== 2-aminoethanethiol dioxygenase (Ado), Mus musculus ==

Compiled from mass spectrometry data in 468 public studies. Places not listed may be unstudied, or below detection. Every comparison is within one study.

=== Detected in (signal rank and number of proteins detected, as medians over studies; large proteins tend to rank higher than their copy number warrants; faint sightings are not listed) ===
* inhibitory forebrain neurons	no. 700 of 3800 (1 study)
* spinal cord stem cell cultures	no. 1100 of 4900 (1 study)
* sciatic nerve	no. 1200 of 5500 (6 studies, 1100 to 2000)
* extensor digitorum longus muscle	no. 1000 of 3400 (2 studies, 930 to 1100)
* midbrain	no. 1300 of 5100 (1 study)
* glomeruli	no. 1800 of 9700 (1 study)
* forebrain excitatory neurons	no. 1200 of 4700 (1 study)
* thalamus	no. 1700 of 8800 (1 study)
* cortical GFP-negative cells	no. 1300 of 4700 (1 study)
* neural progenitor cells	no. 1400 of 4600 (2 studies)
* round spermatids	no. 1600 of 6100 (2 studies, 970 to 2200)
* cortex	no. 1400 of 4600 (2 studies, 1100 to 1600)
* nucleus accumbens	no. 1500 of 5400 (1 study)
* large intestine	no. 1800 of 7300 (1 study)
* primary myoblasts	no. 1700 of 6000 (1 study)
* striatum	no. 1600 of 5400 (8 studies, middle half 1400 to 2200)
* late 2-cell embryo	no. 1600 of 5200 (2 studies, 1600 to 1700)
* Purkinje cells	no. 1200 of 2600 (1 study)
* late 1-cell embryo	no. 1600 of 5200 (2 studies, 1600 to 1700)
* peritoneal macrophages	no. 1900 of 6800 (1 study)
* C2C12 cells	no. 1800 of 6100 (2 studies, 1500 to 2100)
* cerebellum	no. 1700 of 5700 (8 studies, middle half 1200 to 1900)
* cancer-associated fibroblasts	no. 1700 of 5500 (1 study)
* brainstem	no. 1600 of 5000 (2 studies, 1400 to 1800)
* muscle	no. 1400 of 3500 (1 study)
* lung adenocarcinoma cells	no. 1800 of 5500 (1 study)
* naive CD4+ T cells	no. 1600 of 4200 (2 studies, 1500 to 1600)
* Y1 cells	no. 1400 of 3400 (1 study)
* oocytes	no. 1700 of 4700 (2 studies, 1500 to 1800)
* pluripotent stem cells	no. 2000 of 7000 (1 study)
* RAW264.7 cells	no. 1800 of 5300 (3 studies, 1700 to 2500)
* sperm	no. 1700 of 4600 (2 studies, 1300 to 2100)
* CGR8 cells	no. 2000 of 6000 (1 study)
* MII oocytes	no. 1800 of 5200 (2 studies, 1800 to 1900)
* gonadal adipose tissue	no. 2000 of 6400 (1 study)
* flexor digitorum brevis muscle	no. 1000 of 1700 (1 study)
* MH22a cells	no. 2000 of 6300 (1 study)
* brain	no. 2000 of 5800 (30 studies, middle half 1500 to 2400)
* spinal cord	no. 1500 of 3400 (4 studies, 1000 to 1800)
* lung tumor	no. 1800 of 5000 (2 studies, 1600 to 2100)
* Neuro-2a cells	no. 2200 of 6900 (3 studies, 1800 to 3600)
* neuroblastoma tumor	no. 2400 of 8200 (2 studies, 2300 to 2500)
* C2C12 myoblasts	no. 1100 of 1700 (1 study)
* muscle stem cells	no. 2000 of 5900 (2 studies, 1400 to 2700)
* retina	no. 1900 of 5300 (8 studies, middle half 1600 to 2100)
* ovary	no. 2200 of 6900 (2 studies, 1600 to 2800)
* marginal zone B cells	no. 1900 of 4900 (1 study)
* splenic marginal zone B cells	no. 1900 of 4900 (1 study)
* anterior presomitic mesoderm	no. 2300 of 7500 (1 study)
* embryonic cerebral cortex	no. 2100 of 6200 (2 studies, 1900 to 2300)
* peripheral nerve	no. 1500 of 2900 (1 study)
* cultured microglia	no. 2300 of 7000 (1 study)
* splenic red pulp macrophages	no. 2200 of 6400 (1 study)
* triceps brachii muscle	no. 1200 of 2000 (1 study)
* embryonic fibroblasts	no. 2300 of 6600 (16 studies, middle half 2200 to 2700)
* heart left ventricle	no. 2000 of 5000 (3 studies, 1800 to 2500)
* adipose tissue	no. 2300 of 6500 (1 study)
* small intestine	no. 2200 of 6000 (2 studies, 2000 to 2300)
* fetal liver HSPCs	no. 1700 of 3800 (1 study)
* T cells	no. 2200 of 6100 (3 studies, 2200 to 3000)
* posterior presomitic mesoderm	no. 2400 of 7400 (1 study)
* hematopoietic progenitor cells	no. 2300 of 6600 (1 study)
* rectus femoris muscle	no. 1500 of 2700 (1 study)
* olfactory bulb	no. 1700 of 3600 (3 studies, 1500 to 2200)
* soleus muscle	no. 1900 of 4500 (6 studies, 1100 to 3300)
* subcutaneous white adipose tissue	no. 2200 of 6100 (3 studies, 1800 to 2500)
* thymus	no. 2500 of 7900 (2 studies, 2100 to 3000)
* hippocampus	no. 2000 of 4900 (29 studies, middle half 1500 to 2400)
* somites	no. 2500 of 7500 (1 study)
* J774A.1 cells	no. 2200 of 5900 (1 study)
* forebrain	no. 2500 of 7600 (1 study)
* blood basophils	no. 1800 of 3700 (1 study)
* skin fibroblasts	no. 2100 of 5400 (1 study)
* glomerulus	no. 2300 of 6100 (3 studies, 1800 to 3500)
* cerebral cortex	no. 2200 of 5600 (12 studies, middle half 1600 to 2400)
* corpus callosum	no. 2100 of 5100 (2 studies, 1500 to 2800)
* thoracic aorta	no. 2600 of 7900 (1 study)
* CD4+ T cells	no. 2500 of 7100 (7 studies, 1900 to 3600)
* cortical neurons (Mus musculus with West Nile virus)	no. 2100 of 4800 (1 study)
* bone marrow	no. 2600 of 7600 (2 studies, 1700 to 3600)
* cardiac outflow tract	no. 2400 of 6200 (1 study)
* frontal cortex	no. 2200 of 5400 (2 studies, 2000 to 2500)
* pancreatic cancer cells	no. 2600 of 7100 (1 study)
* spermatogonia	no. 2400 of 5900 (2 studies, 2000 to 2800)
* intestinal crypts	no. 1900 of 4100 (1 study)
* left ventricle	no. 2200 of 4900 (4 studies, 1700 to 2800)
* left atrium	no. 2300 of 5300 (2 studies, 2000 to 2500)
* ventral tegmental area	no. 1800 of 3200 (1 study)
* distal colon	no. 2400 of 6000 (1 study)
* pancreas	no. 2700 of 7400 (2 studies, 2500 to 2800)
* fibroblasts	no. 2500 of 6400 (2 studies, 2200 to 2700)
* proximal colon	no. 2400 of 5900 (1 study)
* bone marrow-derived dendritic cells	no. 1600 of 2600 (1 study)
* BMA3.1A7 cells	no. 2400 of 5500 (1 study)
* dentate gyrus	no. 2200 of 4700 (1 study)
* preosteoclasts	no. 2400 of 5600 (1 study)
* skeletal muscle	no. 2000 of 3700 (8 studies, middle half 1600 to 2200)
* gastrocnemius muscle	no. 2000 of 3800 (4 studies, 810 to 2700)
* right atrium	no. 2400 of 5500 (2 studies, 1900 to 2900)
* bone marrow-derived macrophages	no. 2500 of 6200 (7 studies, 1600 to 3200)
* C2C12 myotubes	no. 2000 of 3700 (4 studies, 950 to 4200)
* cardiomyocytes	no. 2500 of 5800 (2 studies, 2000 to 2900)
* activated CD4+ T cells	no. 2200 of 4600 (2 studies, 1700 to 2700)
* quadriceps muscle	no. 1900 of 3600 (2 studies, 1200 to 2600)
* primary neurons	no. 3100 of 9200 (1 study)
* B cells	no. 2500 of 6000 (3 studies, 2100 to 4500)
* heart	no. 2300 of 4800 (15 studies, middle half 2100 to 3000)
* stomach	no. 2900 of 7700 (3 studies, 2100 to 3100)
* neural retina	no. 2600 of 6200 (2 studies, 1600 to 3600)
* tibialis anterior muscle	no. 1700 of 2800 (1 study)
* hypothalamus	no. 2600 of 6200 (6 studies, 2000 to 3500)
* B16-F10 cells	no. 2800 of 7400 (1 study)
* testis	no. 2700 of 6600 (6 studies, 2400 to 4400)
* paw skin	no. 2800 of 6900 (2 studies, 2300 to 3200)
* NSC-34 cells	no. 2600 of 6300 (1 study)
* LM3 cells	no. 2500 of 5800 (1 study)
* cortical neurons	no. 2500 of 5800 (6 studies, 1700 to 3000)
* neocortex	no. 2400 of 5100 (1 study)
* CD8+ T cells	no. 2700 of 6800 (10 studies, middle half 2300 to 3800)
* visceral adipose tissue	no. 3100 of 8700 (1 study)
* natural killer cells	no. 2300 of 4600 (2 studies, 2100 to 2500)
* lens	no. 1900 of 3200 (1 study)
* Paneth cells (Mus musculus with Salmonella enterica)	no. 2300 of 4600 (1 study)
* dorsal root ganglion	no. 3000 of 7900 (3 studies, 2700 to 3300)
* right ventricle	no. 2400 of 4900 (3 studies, 1700 to 2600)
* ileum	no. 2700 of 6100 (1 study)
* brown adipose tissue	no. 2600 of 5600 (6 studies, 1700 to 3500)
* kidney	no. 2700 of 6300 (14 studies, middle half 2300 to 3400)
* mast cells	no. 2800 of 6600 (1 study)
* liver	no. 2600 of 5700 (48 studies, middle half 2200 to 3000)
* reticulocytes	no. 1700 of 2500 (1 study)
* epididymal white adipose tissue	no. 2700 of 6200 (3 studies, 2200 to 3200)
* gonadal white adipocytes	no. 3000 of 7600 (1 study)
* immortalized bone marrow-derived macrophages	no. 2500 of 5100 (3 studies, 2000 to 2600)
* Th2 cells	no. 3000 of 7100 (1 study)
* embryo head	no. 3000 of 7400 (1 study)
* AML cells	no. 2700 of 5600 (1 study)
* lung	no. 2900 of 6600 (11 studies, middle half 2400 to 3500)
* cortical cultures (Mus musculus with Human alphaherpesvirus 1)	no. 2300 of 4100 (1 study)
* calvarial osteoblasts	no. 2500 of 4800 (1 study)
* Hoxb8-derived macrophages	no. 2600 of 5100 (2 studies, 2200 to 2900)
* subcutaneous adipose tissue	no. 3400 of 8700 (1 study)
* bEnd.3 cells	no. 2600 of 5300 (2 studies, 2600 to 2700)
* retinal progenitor cells	no. 2500 of 4700 (1 study)
* Paneth cells	no. 2500 of 4600 (1 study)
* pancreatic epithelial cells	no. 2700 of 5400 (1 study)
* cytotoxic T cells	no. 3000 of 6600 (5 studies, 2700 to 3400)
* NIH-3T3 cells	no. 2700 of 5300 (6 studies, 2000 to 3000)
* neural stem cells	no. 2300 of 4000 (3 studies, 2100 to 2800)
* colon	no. 3300 of 8200 (4 studies, 2000 to 4300)
* mesangial cells	no. 2200 of 3500 (1 study)
* Hepa 1-6 cells	no. 2900 of 6100 (2 studies, 1700 to 4100)
* Pfa1 cells	no. 2400 of 4100 (1 study)
* γδT17 cells	no. 2900 of 6100 (1 study)
* MIN6 cells	no. 3400 of 8300 (1 study)
* podocytes	no. 2800 of 5500 (2 studies, 2100 to 3400)
* CLU177 cells	no. 2400 of 4100 (1 study)
* aorta	no. 2600 of 4800 (1 study)
* peritoneal exudate cells	no. 2600 of 4700 (1 study)
* mIMCD3 cells	no. 2800 of 5400 (1 study)
* spleen	no. 3300 of 7800 (8 studies, middle half 2700 to 3700)
* cortical astrocytes	no. 3100 of 6500 (1 study)
* AML12 cells	no. 2400 of 4100 (3 studies, 2200 to 2400)
* spermatocytes	no. 3200 of 7000 (1 study)
* small cell lung cancer cells	no. 2900 of 5700 (1 study)
* embryonic stem cells	no. 2900 of 5600 (15 studies, middle half 2500 to 3000)
* spleen B cells	no. 2900 of 5900 (2 studies, 2800 to 3000)
* jejunum	no. 3300 of 7600 (2 studies, 3200 to 3500)
* Hoxb8 progenitor cells	no. 2700 of 4800 (1 study)
* kidney glomerulus	no. 3600 of 8800 (1 study)
* N9 microglia	no. 3100 of 6300 (1 study)
* cortico-hippocampal neurons	no. 2400 of 3800 (1 study)
* embryo	no. 2800 of 5400 (2 studies, 2700 to 3000)
* diaphragm	no. 3000 of 6100 (1 study)
* lung fibroblasts	no. 3300 of 7100 (1 study)
* bone marrow inflammatory monocytes	no. 3200 of 6700 (1 study)
* glomerular endothelial cells	no. 2500 of 4000 (1 study)
* head	no. 3000 of 5800 (1 study)
* cortical cultures	no. 2600 of 4200 (1 study)
* peritoneal mast cells	no. 2700 of 4700 (1 study)
* spinal cord macrophages	no. 3600 of 8400 (1 study)
* MEF cells	no. 2800 of 5100 (1 study)
* sublingual gland	no. 2500 of 3900 (1 study)
* brain endothelial cells	no. 3000 of 5500 (3 studies, 2500 to 4700)
* submandibular gland	no. 2500 of 3900 (1 study)
* prefrontal cortex	no. 3200 of 6200 (3 studies, 1500 to 3200)
* E0771 cells	no. 3200 of 6000 (1 study)
* blood progenitor cells	no. 3700 of 8300 (1 study)
* BV-2 cells	no. 3200 of 6200 (3 studies, 2400 to 3800)
* lung neutrophils	no. 2600 of 4000 (2 studies, 2600 to 2700)
* bone marrow monocytes	no. 2700 of 4100 (1 study)
* circle of Willis	no. 2600 of 4000 (1 study)
* bone marrow pro/pre-B cells	no. 2700 of 4200 (1 study)
* pancreatic islets	no. 3200 of 5900 (3 studies, 3200 to 5300)
* hepatocytes	no. 3500 of 7100 (2 studies, 3500 to 3600)
* spinal cord neural stem cells	no. 3100 of 5400 (1 study)
* kidney tubules	no. 3300 of 6100 (2 studies, 3200 to 3500)
* microglia	no. 3400 of 6300 (7 studies, 1800 to 4100)
* Ba/F3 cells	no. 3300 of 5700 (1 study)
* tenocytes	no. 3400 of 6200 (1 study)
* gastruloids	no. 3300 of 5500 (1 study)
* liver sinusoidal endothelial cells	no. 3600 of 6500 (1 study)
* activated B cells	no. 3900 of 7800 (2 studies, 2300 to 5500)
* intestinal epithelial cells	no. 3800 of 7300 (1 study)
* Th17 cells	no. 3500 of 6000 (1 study)
* forearm bone	no. 3600 of 6400 (1 study)
* astrocytes	no. 3800 of 6800 (2 studies, 3500 to 4000)
* B16 cells	no. 3400 of 5600 (1 study)
* hepatoma cells	no. 4300 of 8600 (1 study)
* intestine	no. 4100 of 7600 (3 studies, 1700 to 4700)
* iKras PDAC cells	no. 3400 of 5100 (1 study)
* colon epithelial cells	no. 3700 of 5800 (2 studies, 3000 to 4300)
* femur	no. 3900 of 6200 (1 study)
* colon epithelium (Mus musculus with Citrobacter rodentium)	no. 4000 of 6300 (1 study)
* mini-oocytes	no. 4000 of 6000 (1 study)
* hippocampal neurons	no. 4400 of 7300 (2 studies, 3500 to 5400)
* lymph node T cells	no. 4400 of 7000 (1 study)
* MutuDC cells	no. 4300 of 6400 (1 study)
* ML-1 cells	no. 4600 of 7100 (1 study)
* IMG microglial cells	no. 5000 of 8100 (1 study)

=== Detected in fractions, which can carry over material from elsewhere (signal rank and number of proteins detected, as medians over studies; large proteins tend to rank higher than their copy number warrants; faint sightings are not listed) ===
* brain microvessels, microvascular fragments	no. 1600 of 9100 (1 study)
* C2C12 cells, cytoplasm	no. 1400 of 6900 (1 study)
* small intestinal epithelial cells, cytosol	no. 1200 of 4900 (1 study)
* hippocampus, synaptosomes	no. 1300 of 5000 (1 study)
* mesothelial cells, cytosol	no. 1200 of 4200 (1 study)
* bone marrow, cytoplasm	no. 1800 of 7300 (1 study)
* cerebral cortex, synaptoneurosomes	no. 2300 of 8600 (1 study)
* hippocampus, cytosol	no. 2200 of 7800 (1 study)
* cerebral cortex, cytosol	no. 2400 of 8200 (1 study)

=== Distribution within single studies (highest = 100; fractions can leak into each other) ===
* late 1-cell embryo 100, 4-cell embryo 94, late 2-cell embryo 93, MII oocytes 86, down to blastocyst 49
* brain 100, liver 50, kidney 49
* brain 100, skeletal muscle 87, heart 62, lung 52, down to small intestine 39
* sciatic nerve 100, dorsal spinal cord 58, paw skin 34, dorsal root ganglion 26
* fractions of neural stem cells: cytosol 100, whole 48, nucleus 12
* fractions of 4T1 cells: motile vesicles 100, blebbisomes 86, 2800 g pellet 82, large extracellular vesicles 61, down to small extracellular vesicles 39

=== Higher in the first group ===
* splenic follicular B cells from mice, sorted and activated in culture with anti-IgM and IL-4 for 24 h; Myc knockout vs control: 1.7× (n=3)
* primary CD4+ T cells from mice transduced with an empty vector; CD3/CD28 activation for 48 h vs non-stimulated, empty vector: 1.8× (n=4)
* mouse embryonic stem cell-derived gastruloids; 96 h vs 0 h: 1.5× (n=3)
* medium conditioned for 24 h by gonadal white adipose tissue adipocytes from high-fat-diet-fed mice; medium from Atg7 knockout adipocytes vs medium from wild type adipocytes, both on high-fat diet: 1.8× (n=4)
* whole lenses of postnatal day 30 C57BL/6J mice vs whole lenses of postnatal day 1 C57BL/6J mice; postnatal day 30 vs postnatal day 1, wild type: 1.5× (n=3)
* mouse NIH-3T3 fibroblasts; valinomycin with oleic acid vs valinomycin alone: quantified only in Valinomycin + oleic acid (n=3)
* sorted male germ cells from mouse testis; early diplotene vs late pachytene spermatocytes: 1.7× (n=3)
* 24 h urine collections from adult LRP2(fl/fl);apoE-Cre mice; proximal tubule megalin deletion vs Cre-negative control, before cardiac arrest and CPR: 3.3× (n=2)

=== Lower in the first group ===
* splenic CD23+ B cells from mice, purified and stimulated in vitro; TLR9 ligand added vs none, in wild-type B cells stimulated with anti-IgM and anti-CD40: 1.4× (n=4)
* splenic CD23+ B cells from mice, purified and stimulated in vitro; TLR9 ligand added vs none, in Rock1 knockout B cells stimulated with anti-IgM and anti-CD40: 1.5× (n=4)
* B cells purified from lymph nodes of adult C57BL/6 mice; anti-IgM + anti-CD40 (40 h) vs naive: 1.5× (n=3)
* C2C12 mouse myoblast cell lysates; Igf2 GGCT motif deletion vs wild type: 1.6×
* EpCAM+ colonic epithelial cells sorted from distal colon of C57BL/6 mice; wild-type C. rodentium-attached cells (6 dpi) vs uninfected: 1.4× (n=3)
* EpCAM+ colonic epithelial cells sorted from distal colon of C57BL/6 mice; CRM12 C. rodentium-attached cells (6 dpi) vs uninfected: 1.3× (n=3)
* mouse embryonic fibroblasts and early iPSC colonies during reprogramming with Yamanaka factors; CYLD-deficient vs wild-type, day 3 of reprogramming: 1.7× (n=3)
* mouse embryonic fibroblasts and early iPSC colonies during reprogramming with Yamanaka factors; CYLD-deficient vs wild-type, day 4 of reprogramming: 1.9× (n=3)
* immortalized mouse embryonic fibroblasts; Lonp1 siRNA knockdown (48 h) vs non-targeting siRNA: quantified only in control (n=3)
* immortalized mouse embryonic fibroblasts; Clpp knockout plus Lonp1 knockdown vs control: quantified only in control (n=3)
* immortalized mouse embryonic fibroblasts; Lonp1 siRNA knockdown vs non-targeting siRNA, both in Clpp knockout cells: quantified only in CLPP KO (n=3)
* ZFP143-FKBP knock-in E14 mouse embryonic stem cells; dTAG-V1 (24 h) vs DMSO: 1.6× (n=4)
* gastrocnemius muscle of adult male mice; COX10 knockout vs wild type: 1.6× (n=3)
* intestinal epithelial cells isolated from the colon of mice; wild-type Citrobacter rodentium infection vs uninfected: 1.4× (n=2)
* mouse embryonic fibroblast (MEF) cells; osmotic stress (sucrose 450 mosm/L, 24 h) vs control medium, both Bpgm knockdown: 2.1× (n=5)
* oocyte-like cells (mini-oocytes) induced in culture from mouse embryonic stem cells vs fully grown oocytes collected from ovaries of mice; 4F mini-oocytes (day 21) vs in vivo fully grown oocytes: 1.7× (n=3)
* mouse NIH-3T3 fibroblasts; valinomycin vs vehicle: quantified only in DMSO control (n=3)
* oocytes isolated from mouse ovaries; postnatal day 5 vs day 2: 2× (n=6)
* testes of adult mice; Mov10l1 conditional knockout vs littermate control: 1.5× (n=5)

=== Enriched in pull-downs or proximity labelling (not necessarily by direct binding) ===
* GFP-Trap pull-downs from N-WASP CRISPR knockout mouse KPC pancreatic cancer cells stably expressing GFP or GFP-N-WASP; GFP-N-WASP pull-down vs GFP alone, both stimulated with LPA for 15 min: 2.2× (n=3)

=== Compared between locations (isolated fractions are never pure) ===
* extracellular vesicles from mouse 4T1 breast cancer cells; MoVes vs small EVs: 2.9× higher (n=3)
* Mus musculus; brain capillary fraction vs whole brain lysate: 2.8× lower (n=4)
* Mus musculus; isolated brain endothelial cells vs full brain tissue: 1.9× lower (n=4)
* Mus musculus; GFP-positive interneurons vs GFP-negative cells, both sham: 2.1× lower (n=6)
* Mus musculus; dorsal spinal cord vs dorsal root ganglia: 2.2× higher (n=6)
* Mus musculus; kidney vs brain: 2.1× lower (n=2)
* Mus musculus; liver vs brain: 2× lower (n=2)
* Mus musculus nuclear extract; lung vs liver, ZT7: 1.9× higher (n=3)
* mouse neural stem cells; nucleus vs whole cell input: 3.6× lower (n=4)
* mouse neural stem cells; nucleus vs cytosol: 7.1× lower (n=4)
* Mus musculus T-cell blasts; exosomes vs parental cell lysate: 16× higher (n=3)